# COPS8 – COP9 signalosome complex subunit 8 in Gallus gallus

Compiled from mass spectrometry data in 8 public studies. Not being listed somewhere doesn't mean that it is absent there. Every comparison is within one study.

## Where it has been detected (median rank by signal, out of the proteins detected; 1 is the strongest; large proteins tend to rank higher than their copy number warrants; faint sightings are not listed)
- midbrain; #1000 of 5800 (1 study)
- brain; #1600 of 6300 (1 study)
- breast muscle; #820 of 1300 (1 study)
- liver; #1700 of 5300 (1 study)
- DT40 cells; #2000 of 5100 (2 studies, 1900 to 2000)
- chondrogenic micromass culture; #2700 of 5900 (1 study)

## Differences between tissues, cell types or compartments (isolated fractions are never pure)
- migrasomes (trypsin) vs cell body [Gallus gallus embryo cells]: 1.4× lower (n=2)